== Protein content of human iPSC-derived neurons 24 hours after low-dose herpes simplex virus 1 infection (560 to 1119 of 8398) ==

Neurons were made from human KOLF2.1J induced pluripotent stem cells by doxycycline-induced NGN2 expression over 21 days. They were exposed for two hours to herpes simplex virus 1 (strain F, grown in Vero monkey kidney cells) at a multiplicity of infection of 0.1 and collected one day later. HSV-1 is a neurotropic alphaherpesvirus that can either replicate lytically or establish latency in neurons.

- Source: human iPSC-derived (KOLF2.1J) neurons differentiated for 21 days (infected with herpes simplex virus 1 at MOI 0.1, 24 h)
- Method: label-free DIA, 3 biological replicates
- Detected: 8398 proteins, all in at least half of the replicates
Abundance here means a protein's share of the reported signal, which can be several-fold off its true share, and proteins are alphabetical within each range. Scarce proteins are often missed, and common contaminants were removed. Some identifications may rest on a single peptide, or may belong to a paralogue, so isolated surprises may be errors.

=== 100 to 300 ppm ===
AARS1 (Alanine--tRNA ligase, cytoplasmic); ABHD10 (Palmitoyl-protein thioesterase ABHD10, mitochondrial); ACAA2 (3-ketoacyl-CoA thiolase, mitochondrial); ACACA (Acetyl-CoA carboxylase 1); ACSL3 (Fatty acid CoA ligase Acsl3); ACSL4 (Long-chain-fatty-acid--CoA ligase 4); ACTR1B (Beta-centractin); ADISSP (Adipose-secreted signaling protein); AGK (Acylglycerol kinase, mitochondrial); AGPAT1 (1-acyl-sn-glycerol-3-phosphate acyltransferase alpha); AHCYL2 (Adenosylhomocysteinase 3); AHSA1 (Activator of 90 kDa heat shock protein ATPase homolog 1); AIMP2 (Aminoacyl tRNA synthase complex-interacting multifunctional protein 2); AKR7A2/AKR7L (Aflatoxin B1 aldehyde reductase member 2); ALDH18A1 (Delta-1-pyrroline-5-carboxylate synthase); ALDOC (Fructose-bisphosphate aldolase C); ALYREF (THO complex subunit 4); AMPD2 (AMP deaminase 2); ANKFY1 (Rabankyrin-5); ANP32A/ANP32CP (Acidic leucine-rich nuclear phosphoprotein 32 family member A); ANP32B (Acidic leucine-rich nuclear phosphoprotein 32 family member B); ANP32E (Acidic leucine-rich nuclear phosphoprotein 32 family member E).
AP1G1 (AP-1 complex subunit gamma-1); AP1M1 (AP-1 complex subunit mu-1); AP3D1 (AP-3 complex subunit delta-1); API5 (Apoptosis inhibitor 5); APRT (Adenine phosphoribosyltransferase); ARCN1 (Coatomer subunit delta); ARF6 (ADP-ribosylation factor 6); ARFGEF1 (Brefeldin A-inhibited guanine nucleotide-exchange protein 1); ARPC5 (Actin-related protein 2/3 complex subunit 5); ASAH1 (Acid ceramidase); ASMTL (Probable bifunctional dTTP/UTP pyrophosphatase/methyltransferase protein); ASNS (Asparagine synthetase [glutamine-hydrolyzing]); ASS1 (Argininosuccinate synthase); ATAD1 (Outer mitochondrial transmembrane helix translocase); ATL1 (Atlastin-1); ATP1B3 (Sodium/potassium-transporting ATPase subunit beta-3); ATP2A2 (Sarcoplasmic/endoplasmic reticulum calcium ATPase 2); ATP2B1/ATP2B4 (Plasma membrane calcium-transporting ATPase 1); ATP5MJ (ATP synthase F(0) complex subunit j, mitochondrial); ATP6AP1 (V-type proton ATPase subunit S1); ATP6V1C1 (V-type proton ATPase subunit C 1); ATP6V1G1 (V-type proton ATPase subunit G 1).
ATP8A1 (Phospholipid-transporting ATPase IA); ATP9A (Probable phospholipid-transporting ATPase IIA); ATXN10 (Ataxin-10); BLVRA (Biliverdin reductase A); BSG (Basigin); BUD31 (Protein BUD31 homolog); BZW1 (eIF5-mimic protein 2); BZW2 (eIF5-mimic protein 1); CAB39L/CAB39 (Calcium-binding protein 39-like); CACYBP (Calcyclin-binding protein); CAD (Multifunctional protein CAD); CADPS (Calcium-dependent secretion activator 1); CAMK2B (Calcium/calmodulin-dependent protein kinase type II subunit beta); CAMK2G (Calcium/calmodulin-dependent protein kinase type II subunit gamma); CAMKV (CaM kinase-like vesicle-associated protein); CAP2 (Adenylyl cyclase-associated protein 2); CARHSP1 (Calcium-regulated heat-stable protein 1); CARM1 (Histone-arginine methyltransferase CARM1); CASK (Peripheral plasma membrane protein CASK); CASP3 (Caspase-3); CBFB (Core-binding factor subunit beta); CBR1 (Carbonyl reductase [NADPH] 1).
CCAR2 (Cell cycle and apoptosis regulator protein 2); CD200 (OX-2 membrane glycoprotein); CDIPT (CDP-diacylglycerol--inositol 3-phosphatidyltransferase); CDK5 (Cyclin-dependent kinase 5); CELF1 (CUGBP Elav-like family member 1); CENPV (Centromere protein V); CEP170 (Centrosomal protein of 170 kDa); CFL2 (Cofilin-2); CIRBP (Cold-inducible RNA-binding protein); CISD1 (CDGSH iron-sulfur domain-containing protein 1); CISD2 (CDGSH iron-sulfur domain-containing protein 2); CKAP5 (Cytoskeleton-associated protein 5); CLASP1 (CLIP-associating protein 1); CLASP2 (CLIP-associating protein 2); CLIC4 (Chloride intracellular channel protein 4); CMAS (N-acylneuraminate cytidylyltransferase); CNN3 (Calponin-3); CNP (2',3'-cyclic-nucleotide 3'-phosphodiesterase); CNTFR (Ciliary neurotrophic factor receptor subunit alpha); COMT (Catechol O-methyltransferase); COPB1 (Coatomer subunit beta); COPB2 (Coatomer subunit beta').
COPG2 (Coatomer subunit gamma-2); COPS2 (COP9 signalosome complex subunit 2); COPS4 (COP9 signalosome complex subunit 4); CORO1A (Coronin-1A); CORO2B (Coronin-2B); CORO7 (Coronin-7); COX5B (Cytochrome c oxidase subunit 5B, mitochondrial); CPE (Carboxypeptidase E); CPNE3 (Copine-3); CRIP2 (Cysteine-rich protein 2); CRK (Adapter molecule crk); CSDE1 (Cold shock domain-containing protein E1); CSK (Tyrosine-protein kinase CSK); CSNK2A2 (Casein kinase II subunit alpha'); CSNK2A3/CSNK2A1 (Casein kinase II subunit alpha 3); CSTB (Cystatin-B); CTBP2 (C-terminal-binding protein 2); CTNNA2/CTNNA1 (Catenin alpha-2); CTNNB1 (Catenin beta-1); CTNND1 (Catenin delta-1); CTNND2 (Catenin delta-2); CTTN (Src substrate cortactin).
CUL2 (Cullin-2); CUL3 (Cullin-3); CYB5R1 (NADH-cytochrome b5 reductase 1); CYC1 (Cytochrome c1, heme protein, mitochondrial); CYFIP2 (Cytoplasmic FMR1-interacting protein 2); CYP51A1 (Lanosterol 14-alpha demethylase); DAD1 (Dolichyl-diphosphooligosaccharide--protein glycosyltransferase subunit DAD1); DBP (Major DNA-binding protein) from Human herpesvirus 1; DCTN1 (Dynactin subunit 1); DCXR (L-xylulose reductase); DDB1 (DNA damage-binding protein 1); DDTL/DDT (D-dopachrome decarboxylase-like protein); DDX3X/DDX3Y (ATP-dependent RNA helicase DDX3X); DDX6 (Probable ATP-dependent RNA helicase DDX6); DEK (Protein DEK); DENR (Density-regulated protein); DERL1 (Derlin-1); DHCR7 (7-dehydrocholesterol reductase); DIRAS1 (GTP-binding protein Di-Ras1); DLAT (Dihydrolipoyllysine-residue acetyltransferase component of pyruvate dehydrogenase complex, mitochondrial); DLD (Dihydrolipoyl dehydrogenase, mitochondrial); DPM1 (Dolichol-phosphate mannosyltransferase subunit 1).
DRAP1 (Dr1-associated corepressor); DTD1 (D-aminoacyl-tRNA deacylase 1); DUT (Deoxyuridine 5'-triphosphate nucleotidohydrolase) from Human herpesvirus 1; DYNC1LI2 (Cytoplasmic dynein 1 light intermediate chain 2); DYNLRB1 (Dynein light chain roadblock-type 1); ECH1 (Delta(3,5)-Delta(2,4)-dienoyl-CoA isomerase, mitochondrial); EEF1B2 (Elongation factor 1-beta); EFTUD2 (116 kDa U5 small nuclear ribonucleoprotein component); EHD3/EHD1 (EH domain-containing protein 3); EIF2B3 (Translation initiation factor eIF2B subunit gamma); EIF2S1 (Eukaryotic translation initiation factor 2 subunit 1); EIF2S3/EIF2S3B (Eukaryotic translation initiation factor 2 subunit 3); EIF3A (Eukaryotic translation initiation factor 3 subunit A); EIF3B (Eukaryotic translation initiation factor 3 subunit B); EIF3CL/EIF3C (Eukaryotic translation initiation factor 3 subunit C-like protein); EIF3E (Eukaryotic translation initiation factor 3 subunit E); EIF3F (Eukaryotic translation initiation factor 3 subunit F); EIF4B (Eukaryotic translation initiation factor 4B); EIF4E (Eukaryotic translation initiation factor 4E); EIF4G2 (Eukaryotic translation initiation factor 4 gamma 2); EIF4H (Eukaryotic translation initiation factor 4H); EIF5 (Eukaryotic translation initiation factor 5).
ELAVL3 (ELAV-like protein 3); ELOB (Elongin-B); EML4 (Echinoderm microtubule-associated protein-like 4); ENDOD1 (Endonuclease domain-containing 1 protein); ENOPH1 (Enolase-phosphatase E1); EPB41L3 (Band 4.1-like protein 3); EPRS1 (Bifunctional glutamate/proline--tRNA ligase); ERLIN2 (Erlin-2); ERO1A (ERO1-like protein alpha); ERP29 (Endoplasmic reticulum resident protein 29); ERP44 (Endoplasmic reticulum resident protein 44); ETF1 (Eukaryotic peptide chain release factor subunit 1); ETFB (Electron transfer flavoprotein subunit beta); EXOC4 (Exocyst complex component 4); FABP3 (Fatty acid-binding protein, heart); FADS2 (Acyl-CoA 6-desaturase); FARSA (Phenylalanine--tRNA ligase alpha subunit); FBL (rRNA 2'-O-methyltransferase fibrillarin); FDFT1 (Squalene synthase); FEN1 (Flap endonuclease 1); FIS1 (Mitochondrial fission 1 protein); FLNC (Filamin-C).
FMNL2 (Formin-like protein 2); FN3K (Fructosamine-3-kinase); FSD1 (Fibronectin type III and SPRY domain-containing protein 1); FXR1 (RNA-binding protein FXR1); FYN/SRC/YES1 (Tyrosine-protein kinase Fyn); G6PD (Glucose-6-phosphate 1-dehydrogenase); GAA (Lysosomal alpha-glucosidase); GAPVD1 (GTPase-activating protein and VPS9 domain-containing protein 1); GART (Trifunctional purine biosynthetic protein adenosine-3); GATD3 (Glutamine amidotransferase-like class 1 domain-containing protein 3, mitochondrial); GDAP1 (Ganglioside-induced differentiation-associated protein 1); GLS (Glutaminase kidney isoform, mitochondrial); GMPS (GMP synthase [glutamine-hydrolyzing]); GNA13 (Guanine nucleotide-binding protein subunit alpha-13); GNAZ (Guanine nucleotide-binding protein G(z) subunit alpha); GNG2 (Guanine nucleotide-binding protein G(I)/G(S)/G(O) subunit gamma-2); GPD2 (Glycerol-3-phosphate dehydrogenase, mitochondrial); GPHN (Gephyrin); GPS1 (COP9 signalosome complex subunit 1); GPX1 (Glutathione peroxidase 1); GPX4 (Phospholipid hydroperoxide glutathione peroxidase GPX4); GRHPR (Glyoxylate reductase/hydroxypyruvate reductase).
GSK3A/GSK3B (Glycogen synthase kinase-3 alpha); GSR (Glutathione reductase, mitochondrial); GSTM2/GSTM4/GSTM1 (Glutathione S-transferase Mu 2); GSTM3 (Glutathione S-transferase Mu 3); GSTO1 (Glutathione S-transferase omega-1); GTF2I (General transcription factor II-I); HADH (Hydroxyacyl-coenzyme A dehydrogenase, mitochondrial); HADHB (Trifunctional enzyme subunit beta, mitochondrial); HARS1/HARS2 (Histidine--tRNA ligase, cytoplasmic); HDAC2 (Histone deacetylase 2); HDGF (Hepatoma-derived growth factor); HDHD2 (Haloacid dehalogenase-like hydrolase domain-containing protein 2); HINT1 (Adenosine 5'-monophosphoramidase HINT1); HIP1 (Huntingtin-interacting protein 1); HM13 (Signal peptide peptidase); HMGB3 (High mobility group protein B3); HMGCS1 (Hydroxymethylglutaryl-CoA synthase, cytoplasmic); HNRNPF (Heterogeneous nuclear ribonucleoprotein F); HNRNPH2 (Heterogeneous nuclear ribonucleoprotein H2); HNRNPLL (Heterogeneous nuclear ribonucleoprotein L-like); HNRNPUL1 (Heterogeneous nuclear ribonucleoprotein U-like protein 1); HPRT1 (Hypoxanthine-guanine phosphoribosyltransferase).
HSD17B12 (Very-long-chain 3-oxoacyl-CoA reductase); HSD17B4 (Peroxisomal multifunctional enzyme type 2); HSP90AB4P (Putative heat shock protein HSP 90-beta 4); HSPA12B (Heat shock 70 kDa protein 12B); HSPA13 (Heat shock 70 kDa protein 13); HSPH1 (Heat shock protein 105 kDa); HUWE1 (E3 ubiquitin-protein ligase HUWE1); IARS2 (Isoleucine--tRNA ligase, mitochondrial); IDH3A (Isocitrate dehydrogenase [NAD] subunit alpha, mitochondrial); IGF2BP2 (Insulin-like growth factor 2 mRNA-binding protein 2); IMMT (MICOS complex subunit MIC60); IMPDH2 (Inosine-5'-monophosphate dehydrogenase 2); IPO7 (Importin-7); IPO9 (Importin-9); IRGQ (Immunity-related GTPase family Q protein); ITGB1 (Integrin beta-1); KARS1 (Lysine--tRNA ligase); KHSRP (Far upstream element-binding protein 2); KPNA2 (Importin subunit alpha-1); KPNA3 (Importin subunit alpha-4); KPNA6 (Importin subunit alpha-7); KRAS (GTPase KRas).
LAMP1 (Lysosome-associated membrane glycoprotein 1); LANCL2 (LanC-like protein 2); LARS1 (Leucine--tRNA ligase, cytoplasmic); LCMT1 (Leucine carboxyl methyltransferase 1); LMAN2 (Vesicular integral-membrane protein VIP36); LMNB2 (Lamin-B2); LONP1 (Lon protease homolog, mitochondrial); LPCAT1 (Lysophosphatidylcholine acyltransferase 1); LRRC40 (Leucine-rich repeat-containing protein 40); LSM4 (U6 snRNA-associated Sm-like protein LSm4); LSS (Lanosterol synthase); LUC7L2 (Putative RNA-binding protein Luc7-like 2); LYPLA1 (Acyl-protein thioesterase 1); MAGOH/MAGOHB (Protein mago nashi homolog); MAP1S (Microtubule-associated protein 1S); MAP2K2/MAP2K1 (Dual specificity mitogen-activated protein kinase kinase 2); MAP2K4 (Dual specificity mitogen-activated protein kinase kinase 4); MAP2K6 (Dual specificity mitogen-activated protein kinase kinase 6); MAP4 (Microtubule-associated protein 4); MAPK1 (Mitogen-activated protein kinase 1); MARCKS (Myristoylated alanine-rich C-kinase substrate); MARK2 (Serine/threonine-protein kinase MARK2).
MCTS1 (Malignant T-cell-amplified sequence 1); ME2 (NAD-dependent malic enzyme, mitochondrial); MINK1/MAP4K4/TNIK (Misshapen-like kinase 1); MMS19 (MMS19 nucleotide excision repair protein homolog); MPDU1 (Mannose-P-dolichol utilization defect 1 protein); MPZL1 (Myelin protein zero-like protein 1); MT-ATP6 (ATP synthase F(0) complex subunit a); MT-ND1 (NADH-ubiquinone oxidoreductase chain 1); MTCH1 (Mitochondrial carrier homolog 1); MTHFD1 (C-1-tetrahydrofolate synthase, cytoplasmic); MTPN (Myotrophin); MVD (Diphosphomevalonate decarboxylase); MYADM (Myeloid-associated differentiation marker); MYG1 (MYG1 exonuclease); MYH9 (Myosin-9); MYL12A/MYL12B/MYL9 (Myosin regulatory light chain 12A); MYO18A (Unconventional myosin-XVIIIa); MYO1B (Unconventional myosin-Ib); MYO3B (Myosin-IIIb); NAA15 (N-alpha-acetyltransferase 15, NatA auxiliary subunit); NACA (Nascent polypeptide-associated complex subunit alpha, muscle-specific form); NAGK (N-acetyl-D-glucosamine kinase).
NAMPT (Nicotinamide phosphoribosyltransferase); NAP1L4 (Nucleosome assembly protein 1-like 4); NAPA (Alpha-soluble NSF attachment protein); NAXE (NAD(P)H-hydrate epimerase); NCDN (Neurochondrin); NCKAP1 (Nck-associated protein 1); NDRG4 (Protein NDRG4); NDUFA13 (NADH dehydrogenase [ubiquinone] 1 alpha subcomplex subunit 13); NDUFA4 (Cytochrome c oxidase subunit NDUFA4); NDUFA9 (NADH dehydrogenase [ubiquinone] 1 alpha subcomplex subunit 9, mitochondrial); NDUFB10 (NADH dehydrogenase [ubiquinone] 1 beta subcomplex subunit 10); NDUFB6 (NADH dehydrogenase [ubiquinone] 1 beta subcomplex subunit 6); NDUFS1 (NADH-ubiquinone oxidoreductase 75 kDa subunit, mitochondrial); NDUFS2 (NADH dehydrogenase [ubiquinone] iron-sulfur protein 2, mitochondrial); NDUFS4 (NADH dehydrogenase [ubiquinone] iron-sulfur protein 4, mitochondrial); NDUFS7 (NADH dehydrogenase [ubiquinone] iron-sulfur protein 7, mitochondrial); NECAP1 (Adaptin ear-binding coat-associated protein 1); NEDD4L (E3 ubiquitin-protein ligase NEDD4-like); NEDD8 (Ubiquitin-like protein NEDD8); NES (Nestin); NFASC (Neurofascin); NME1 (Nucleoside diphosphate kinase A).
NMT1 (Glycylpeptide N-tetradecanoyltransferase 1); NNT (NAD(P) transhydrogenase, mitochondrial); NOVA1 (RNA-binding protein Nova-1); NPTN (Neuroplastin); NT5C2 (Cytosolic purine 5'-nucleotidase); NT5DC2 (5'-nucleotidase domain-containing protein 2); NUDC (Nuclear migration protein nudC); NUDT11/NUDT4B/NUDT4/… (Diphosphoinositol polyphosphate phosphohydrolase 3-beta); NUDT21 (Cleavage and polyadenylation specificity factor subunit 5); NUDT3 (Diphosphoinositol polyphosphate phosphohydrolase 1); NXN (Nucleoredoxin); OAT (Ornithine aminotransferase, mitochondrial); OCIAD2 (OCIA domain-containing protein 2); OGA (Protein O-GlcNAcase); OGDH (2-oxoglutarate dehydrogenase complex component E1); OPA1 (Dynamin-like GTPase OPA1, mitochondrial); OSBPL8 (Oxysterol-binding protein-related protein 8); OXCT1 (Succinyl-CoA:3-ketoacid coenzyme A transferase 1, mitochondrial); PA2G4 (Proliferation-associated protein 2G4); PABPC4 (Polyadenylate-binding protein 4); PABPN1/PABPN1L (Polyadenylate-binding protein 2); PACS1 (Phosphofurin acidic cluster sorting protein 1).
PAICS (Bifunctional phosphoribosylaminoimidazole carboxylase/phosphoribosylaminoimidazole succinocarboxamide synthetase); PAK1 (Serine/threonine-protein kinase PAK 1); PAK2 (Serine/threonine-protein kinase PAK 2); PAPSS1 (Bifunctional 3'-phosphoadenosine 5'-phosphosulfate synthase 1); PARP1 (Poly [ADP-ribose] polymerase 1); PCBP3 (Poly(rC)-binding protein 3); PCYOX1 (Prenylcysteine oxidase 1); PCYOX1L (Prenylcysteine oxidase 1-like); PDAP1 (28 kDa heat- and acid-stable phosphoprotein); PDCD6IP (Programmed cell death 6-interacting protein); PDHB (Pyruvate dehydrogenase E1 component subunit beta, mitochondrial); PDIA4 (Protein disulfide-isomerase A4); PEPD (Xaa-Pro dipeptidase); PFKL (ATP-dependent 6-phosphofructokinase, liver type); PFKP (ATP-dependent 6-phosphofructokinase, platelet type); PGRMC1 (Membrane-associated progesterone receptor component 1); PHYHIPL (Phytanoyl-CoA hydroxylase-interacting protein-like); PIN1 (Peptidyl-prolyl cis-trans isomerase NIMA-interacting 1); PIP4K2B (Phosphatidylinositol 5-phosphate 4-kinase type-2 beta); PITHD1 (PITH domain-containing protein 1); PLCG1 (1-phosphatidylinositol 4,5-bisphosphate phosphodiesterase gamma-1); PLCXD3 (PI-PLC X domain-containing protein 3).
PLPPR1 (Phospholipid phosphatase-related protein type 1); PLPPR3 (Phospholipid phosphatase-related protein type 3); PLXNA4 (Plexin-A4); POR (NADPH--cytochrome P450 reductase); PPAT (Amidophosphoribosyltransferase); PPIL1 (Peptidyl-prolyl cis-trans isomerase-like 1); PPME1 (Protein phosphatase methylesterase 1); PPP1CB (Serine/threonine-protein phosphatase PP1-beta catalytic subunit); PPP2R2A (Serine/threonine-protein phosphatase 2A 55 kDa regulatory subunit B alpha isoform); PPP2R5B (Serine/threonine-protein phosphatase 2A 56 kDa regulatory subunit beta isoform); PPP2R5D (Serine/threonine-protein phosphatase 2A 56 kDa regulatory subunit delta isoform); PPP2R5E (Serine/threonine-protein phosphatase 2A 56 kDa regulatory subunit epsilon isoform); PPP3CA (Protein phosphatase 3 catalytic subunit alpha); PPP3CB/PPP3CA/PPP3CC (Serine/threonine-protein phosphatase 2B catalytic subunit beta isoform); PREP (Prolyl endopeptidase); PRKAR2A (cAMP-dependent protein kinase type II-alpha regulatory subunit); PRKG1 (cGMP-dependent protein kinase 1); PRKRA (Interferon-inducible double-stranded RNA-dependent protein kinase activator A); PRMT5 (Protein arginine N-methyltransferase 5); PRPF19 (Pre-mRNA-processing factor 19); PRPF8 (Pre-mRNA-processing-splicing factor 8); PRPS1L1/PRPS2/PRPS1 (Ribose-phosphate pyrophosphokinase 3).
PSAP (Prosaposin); PSMA2 (Proteasome subunit alpha type-2); PSMA5 (Proteasome subunit alpha type-5); PSMB1 (Proteasome subunit beta type-1); PSMB3 (Proteasome subunit beta type-3); PSMB4 (Proteasome subunit beta type-4); PSMB6 (Proteasome subunit beta type-6); PSMB7 (Proteasome subunit beta type-7); PSMD1 (26S proteasome non-ATPase regulatory subunit 1); PSMD13 (26S proteasome non-ATPase regulatory subunit 13); PSMD14 (26S proteasome non-ATPase regulatory subunit 14); PSMD3 (26S proteasome non-ATPase regulatory subunit 3); PSMD6 (26S proteasome non-ATPase regulatory subunit 6); PSMD7 (26S proteasome non-ATPase regulatory subunit 7); PSMD8 (26S proteasome non-ATPase regulatory subunit 8); PSPC1 (Paraspeckle component 1); PTBP2 (Polypyrimidine tract-binding protein 2); PTPN1 (Tyrosine-protein phosphatase non-receptor type 1); PYCR1 (Pyrroline-5-carboxylate reductase 1, mitochondrial); QARS1 (Glutamine--tRNA ligase); QDPR (Dihydropteridine reductase); QPRT (Nicotinate-nucleotide pyrophosphorylase [carboxylating]).
RAB18 (Ras-related protein Rab-18); RAB2B (Ras-related protein Rab-2B); RAB5A (Ras-related protein Rab-5A); RAB6B (Ras-related protein Rab-6B); RAB8A/RAB8B (Ras-related protein Rab-8A); RABGAP1 (Rab GTPase-activating protein 1); RANBP1 (Ran-specific GTPase-activating protein); RAP1GDS1 (Rap1 GTPase-GDP dissociation stimulator 1); RAP2C/RAP2B/RAP2A (Ras-related protein Rap-2c); RBM39 (RNA-binding protein 39); RBM4B/RBM4 (RNA-binding protein 4B); RBM8A (RNA-binding protein 8A); RDH11 (Retinol dehydrogenase 11); REEP1 (Receptor expression-enhancing protein 1); REEP5 (Receptor expression-enhancing protein 5); RHEB (GTP-binding protein Rheb); RHOB (Rho-related GTP-binding protein RhoB); RNH1 (Ribonuclease inhibitor); RNPS1 (RNA-binding protein with serine-rich domain 1); RO60 (RNA-binding protein RO60); RPL11 (Large ribosomal subunit protein uL5); RPL28 (Large ribosomal subunit protein eL28).
RPL35A (Large ribosomal subunit protein eL33); RPL5 (Large ribosomal subunit protein uL18); RPN2 (Dolichyl-diphosphooligosaccharide--protein glycosyltransferase subunit 2); RPS12 (Small ribosomal subunit protein eS12); RPS14 (Small ribosomal subunit protein uS11); RPS15 (Small ribosomal subunit protein uS19); RPS17 (Small ribosomal subunit protein eS17); RPS19 (Small ribosomal subunit protein eS19); RPS21 (Small ribosomal subunit protein eS21); RPS27L/RPS27 (Ribosomal protein eS27-like); RTRAF (RNA transcription, translation and transport factor protein); SACM1L (Phosphatidylinositol-3-phosphatase SAC1); SAFB (Scaffold attachment factor B1); SAMM50 (Sorting and assembly machinery component 50 homolog); SAR1A (Small COPII coat GTPase SAR1A); SARM1 (NAD(+) hydrolase SARM1); SART3 (Spliceosome associated factor 3, U4/U6 recycling protein); SCCPDH (Saccharopine dehydrogenase-like oxidoreductase); SDHB (Succinate dehydrogenase [ubiquinone] iron-sulfur subunit, mitochondrial); SEC11A (Signal peptidase complex catalytic subunit SEC11A); SEC22B (Vesicle-trafficking protein SEC22b); SEC23A (Protein transport protein Sec23A).
SEC31A (Protein transport protein Sec31A); SEPTIN2 (Septin-2); SEPTIN6 (Septin-6); SEPTIN9 (Septin-9); SERBP1 (SERPINE1 mRNA-binding protein 1); SET/SETSIP (Protein SET); SF3B1 (Splicing factor 3B subunit 1); SFXN1 (Sideroflexin-1); SFXN3 (Sideroflexin-3); SH3BGRL (Adapter SH3BGRL); SH3BGRL3 (SH3 domain-binding glutamic acid-rich-like protein 3); SH3GLB1 (Endophilin-B1); SLC25A1 (Tricarboxylate transport protein, mitochondrial); SLC25A12 (Electrogenic aspartate/glutamate antiporter SLC25A12, mitochondrial); SLC25A13 (Electrogenic aspartate/glutamate antiporter SLC25A13, mitochondrial); SLC25A22 (Mitochondrial glutamate carrier 1); SLC2A1 (Solute carrier family 2, facilitated glucose transporter member 1); SLC2A3/SLC2A14 (Solute carrier family 2, facilitated glucose transporter member 3); SMARCA5/SMARCA1 (SWI/SNF-related matrix-associated actin-dependent regulator of chromatin subfamily A member 5); SMS (Spermine synthase); SNCG (Gamma-synuclein); SNRNP200 (U5 small nuclear ribonucleoprotein 200 kDa helicase).
SNRPA1 (U2 small nuclear ribonucleoprotein A'); SNRPB (Small nuclear ribonucleoprotein-associated proteins B and B'); SNRPD1 (Small nuclear ribonucleoprotein Sm D1); SNU13 (NHP2-like protein 1); SNX1/SNX2 (Sorting nexin-1); SNX12 (Sorting nexin-12); SPCS2 (Signal peptidase complex subunit 2); SPOCK3 (Testican-3); SPTAN1 (Spectrin alpha chain, non-erythrocytic 1); SRM (Spermidine synthase); SRP9 (Signal recognition particle 9 kDa protein); SRSF10 (Serine/arginine-rich splicing factor 10); SRSF11 (Serine/arginine-rich splicing factor 11); SRSF9 (Serine/arginine-rich splicing factor 9); SSBP1 (Single-stranded DNA-binding protein, mitochondrial); SSR4 (Translocon-associated protein subunit delta); SSRP1 (FACT complex subunit SSRP1); STMN2 (Stathmin-2); STOML2 (Stomatin-like protein 2, mitochondrial); STRAP (Serine-threonine kinase receptor-associated protein); STT3A (Dolichyl-diphosphooligosaccharide--protein glycosyltransferase subunit STT3A); STT3B (Dolichyl-diphosphooligosaccharide--protein glycosyltransferase subunit STT3B).
STX1B (Syntaxin-1B); SUCLG1 (Succinate--CoA ligase [ADP/GDP-forming] subunit alpha, mitochondrial); SUGP2 (SURP and G-patch domain-containing protein 2); SUGT1 (Protein SGT1 homolog); SUPT16H (FACT complex subunit SPT16); SV2A (Synaptic vesicle glycoprotein 2A); SYN1 (Synapsin-1); SYNJ1 (Synaptojanin-1); SYT11 (Synaptotagmin-11); TARDBP (TAR DNA-binding protein 43); TARS3/TARS1 (Threonine--tRNA ligase 2, cytoplasmic); TCAF1 (TRPM8 channel-associated factor 1); TIAL1/TIA1 (Nucleolysin TIAR); TIMM44 (Mitochondrial import inner membrane translocase subunit TIM44); TIMM50 (Mitochondrial import inner membrane translocase subunit TIM50); TIPRL (TIP41-like protein); TK (Thymidine kinase) from Human herpesvirus 1; TMED2 (Transmembrane emp24 domain-containing protein 2); TMED9 (Transmembrane emp24 domain-containing protein 9); TMEFF1 (Tomoregulin-1); TMEM11 (Transmembrane protein 11, mitochondrial); TMEM167A (Protein kish-A).
TMEM30A (Cell cycle control protein 50A); TMEM33 (Transmembrane protein 33); TMOD2 (Tropomodulin-2); TMPO (Lamina-associated polypeptide 2, isoforms beta/gamma); TNPO2 (Transportin-2); TOLLIP (Toll-interacting protein); TOMM22 (Mitochondrial import receptor subunit TOM22 homolog); TOMM40 (Mitochondrial import receptor subunit TOM40 homolog); TOMM70 (Mitochondrial import receptor subunit TOM70); TOP1 (DNA topoisomerase 1); TRA2A (Transformer-2 protein homolog alpha); TRIO (Triple functional domain protein); TUT4 (Terminal uridylyltransferase 4); TXN (Thioredoxin); TXNDC17 (Thioredoxin domain-containing protein 17); TXNL1 (Thioredoxin-like protein 1); TXNRD1 (Thioredoxin reductase 1, cytoplasmic); U2AF1 (Splicing factor U2AF 35 kDa subunit); UBE2D3/UBE2D2 (Ubiquitin-conjugating enzyme E2 D3); UBE2L3/UBE2L5 (Ubiquitin-conjugating enzyme E2 L3); UBE2M (NEDD8-conjugating enzyme Ubc12); UBE2V1 (Ubiquitin-conjugating enzyme E2 variant 1).
UBFD1 (Ubiquitin domain-containing protein UBFD1); UGGT1 (UDP-glucose:glycoprotein glucosyltransferase 1); UGP2 (UTP--glucose-1-phosphate uridylyltransferase); UL12 (Alkaline nuclease) from Human herpesvirus 1; UL42 (DNA polymerase processivity factor) from Human herpesvirus 1; UL48 (Tegument protein VP16) from Human herpesvirus 1; UQCR10 (Cytochrome b-c1 complex subunit 9); UQCRC1 (Cytochrome b-c1 complex subunit 1, mitochondrial); UQCRC2 (Cytochrome b-c1 complex subunit 2, mitochondrial); UQCRFS1/UQCRFS1P1 (Cytochrome b-c1 complex subunit Rieske, mitochondrial); USO1 (General vesicular transport factor p115); USP7 (Ubiquitin carboxyl-terminal hydrolase 7); USP9Y/USP9X (Ubiquitin carboxyl-terminal hydrolase 9Y); VAPA (Vesicle-associated membrane protein-associated protein A); VBP1 (Prefoldin subunit 3); VCL (Vinculin); VKORC1L1 (Vitamin K epoxide reductase complex subunit 1-like protein 1); VPS26A (Vacuolar protein sorting-associated protein 26A); VPS26B (Vacuolar protein sorting-associated protein 26B); VPS29 (Vacuolar protein sorting-associated protein 29); VPS4A (Vacuolar protein sorting-associated protein 4A); VTA1 (Vacuolar protein sorting-associated protein VTA1 homolog).
WBP2 (WW domain-binding protein 2); WDR47 (WD repeat-containing protein 47); WDR77 (Methylosome protein WDR77); WDR82 (WD repeat-containing protein 82); XPNPEP1 (Xaa-Pro aminopeptidase 1); XPO1 (Exportin-1); YBX1/YBX3/YBX2 (Y-box-binding protein 1); YKT6 (Synaptobrevin homolog YKT6); YWHAB (14-3-3 protein beta/alpha); ZC2HC1A (Zinc finger C2HC domain-containing protein 1A).